Title: Mus musculus Abcb11 Bile salt export pump

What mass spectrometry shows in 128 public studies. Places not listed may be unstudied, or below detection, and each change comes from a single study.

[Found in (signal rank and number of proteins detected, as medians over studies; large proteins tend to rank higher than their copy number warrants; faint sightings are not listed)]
  liver	#660 of 4600 (92 studies, middle half 410 to 960)
  hepatocytes	#860 of 5300 (4 studies, 200 to 1500)
  primary hepatocytes	#1100 of 4900 (2 studies, 940 to 1200)
  kidney glomerulus	#1500 of 8800 (1 study)
  circle of Willis	#1100 of 4000 (1 study)
  hypothalamus	#2400 of 6700 (2 studies, 1800 to 2900)
  MII oocytes	#1600 of 2300 (1 study)
  left ventricle	#2600 of 5100 (2 studies, 2600 to 2700)
  right ventricle	#2700 of 4900 (1 study)
  cortical GFP-negative cells	#2200 of 3200 (1 study)
  spleen	#3600 of 8400 (2 studies, 2000 to 5100)
  small intestine	#2900 of 5200 (1 study)
  ileum	#3300 of 6100 (1 study)
  intestinal epithelial cells	#3600 of 7300 (1 study)
  liver-recruited macrophages	#2900 of 4600 (1 study)
  hippocampal CA pyramidal cell layer	#2600 of 3800 (1 study)
  large intestine	#3700 of 7300 (1 study)
  diaphragm	#3600 of 6100 (1 study)
  gonadal white adipocytes	#4100 of 7600 (1 study)
  CD8+ T cells	#4300 of 7900 (1 study)
  distal colon	#3900 of 6000 (1 study)
  proximal colon	#3900 of 5900 (1 study)
  brain	#4100 of 6400 (2 studies, 3600 to 4600)
  IMG microglial cells	#4800 of 8100 (1 study)
  muscle stem cells	#4800 of 6900 (1 study)
  dorsal root ganglion	#5100 of 7900 (3 studies, 3700 to 6200)

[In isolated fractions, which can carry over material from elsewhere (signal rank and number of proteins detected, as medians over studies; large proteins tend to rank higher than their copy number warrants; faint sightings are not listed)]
  primary hepatocytes, insoluble fraction	#100 of 2200 (1 study)
  liver, cytoplasm	#440 of 6600 (1 study)
  liver, extracellular matrix	#430 of 2800 (1 study)
  brain, extracellular vesicles	#620 of 3700 (1 study)
  liver, membranes	#680 of 3500 (1 study)
  kidney, nuclear extract	#1500 of 7200 (1 study)
  liver, nuclear extract	#1800 of 6500 (1 study)

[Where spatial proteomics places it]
  plasma membrane	liver

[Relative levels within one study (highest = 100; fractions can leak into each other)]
  liver 100, brain 10, kidney 8
  liver 100, brain 12, kidney 11

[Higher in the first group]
  C. rodentium-attached vs non-attached cells, CRM12 infection at 6 dpi — EpCAM+ colonic epithelial cells sorted from distal colon of C57BL/6 mice — 1.5× (n=3)
  Usp30 knockout vs wild type, IL-2 maintained — in vitro activated cytotoxic T lymphocytes from mouse, maintained in IL-2 — 2.1× (n=4)
  Usp30 knockout vs wild type, both restimulated with anti-CD3 for 4.5 h plus cycloheximide — in vitro activated cytotoxic T lymphocytes from mouse, maintained in IL-2 — 1.7× (n=4)
  NPLC0393 vs no NPLC0393, both with CCl4 — liver of male C57BL/6 mice — 1.3× (n=3)
  4 weeks vs 1 week of age — liver of C57BL/6J mice — 1.8× (n=10)
  p62 S351A knock-in vs p62 wild type, both with hepatocyte Atg7 knockout — cytoplasmic fraction of livers from 3-month-old C57BL/6 mice — 2.3×
  p62 T352A knock-in vs p62 wild type, both with hepatocyte Atg7 knockout — cytoplasmic fraction of livers from 3-month-old C57BL/6 mice — 2.9×
  24 h 2D culture of primary hepatocytes vs whole liver — primary hepatocytes isolated from liver of adult male C57BL/6NTac mice and 2D-cultured vs liver of adult male C57BL/6NTac mice — 2× (n=8)
  dietary restriction vs ad libitum feeding — small intestinal crypts of young mice — 2.2× (n=4)

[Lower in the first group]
  wild-type C. rodentium-attached cells (6 dpi) vs uninfected — EpCAM+ colonic epithelial cells sorted from distal colon of C57BL/6 mice — 4.1× (n=3)
  CRM12 C. rodentium-attached cells (6 dpi) vs uninfected — EpCAM+ colonic epithelial cells sorted from distal colon of C57BL/6 mice — 3× (n=3)
  DEN-induced tumor vs nontumor tissue of DEN-treated mice — mitochondria isolated from liver of adult C3H/HeJ mice — 2.3× (n=9)
  hepatocyte-specific HyD-LIR-Venus expression (Alb-Cre) vs HyD-LIR flox/flox control without Cre — livers of 5-week-old HyD-LIR flox/flox mice — 1.8×
  Apc/Smad4 intestinal cancer cachexia vs wild-type littermates, females — liver of C57BL/6N-background mice — 1.4× (n=2)
  CCl4 vs olive oil control — liver of male C57BL/6 mice — 1.5× (n=3)
  HPRT1 DsiRNA lipid nanoparticles vs no lipid nanoparticles, wild type — liver of mice — 2.1× (n=3)
  hepatocyte Tsc1 knockout with RagA GTP vs wild type — livers of adult female mice after 24 h fasting — 1.7× (n=4)
  advanced NASH (fibrotic) vs normal — liver of mice — 1.7× (n=8)
  liver-specific Lonp1 knockout vs wild type — liver of mice — 1.7× (n=3)
  hepatocyte-specific Atg7 knockout vs control — cytoplasmic fraction of livers from 3-month-old C57BL/6 mice — 4.4×
  hepatocyte Atg7 knockout with p62 S351A vs control — cytoplasmic fraction of livers from 3-month-old C57BL/6 mice — 1.9×
  chronic hypoxia vs standard chow diet (normoxia) — right ventricle of adult mice — 1.8× (n=4)

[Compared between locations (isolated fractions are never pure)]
  MoVes vs small EVs — extracellular vesicles from mouse 4T1 breast cancer cells — 1.7× higher (n=3)
  MoVes vs large EVs — extracellular vesicles from mouse 4T1 breast cancer cells — 5.1× higher (n=3)
  villi vs crypts, both pair-fed — Mus musculus — 3.7× higher (n=7)
  Lgr5-high cells vs Lgr5-low cells — Mus musculus — 3.3× lower (n=12)
  liver vs brain — Mus musculus — 9.6× higher (n=2)
  liver vs brain — Mus musculus — 8.5× higher (n=2)
  lung vs liver — Mus musculus membranes — 7.7× lower (n=3)
  lung vs liver, ZT7 — Mus musculus nuclear extract — 4.2× lower (n=3)
  exosomes vs parental cell lysate — Mus musculus T-cell blasts — quantified only in CD8 exosomes (n=3)

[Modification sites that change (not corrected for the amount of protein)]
  S692 phosphorylation (Q9QY30): long-acting glucagon analogue vs vehicle, chow diet — liver of mice — 1.5× lower (n=4)
  S703 phosphorylation (Q9QY30): long-acting glucagon analogue vs vehicle, chow diet — liver of mice — 2.3× higher (n=4)
  S721 phosphorylation (Q9QY30): long-acting glucagon analogue vs vehicle, chow diet — liver of mice — 3.6× higher (n=4)
  S722 phosphorylation (Q9QY30): long-acting glucagon analogue vs vehicle, chow diet — liver of mice — 4.5× higher (n=4)
  S9 phosphorylation (Q9QY30): long-acting glucagon analogue vs vehicle, chow diet — liver of mice — 2.3× lower (n=4)
  T679 phosphorylation (Q9QY30): long-acting glucagon analogue vs vehicle, wild type on high-fat diet — liver of mice — 3.7× lower (n=4)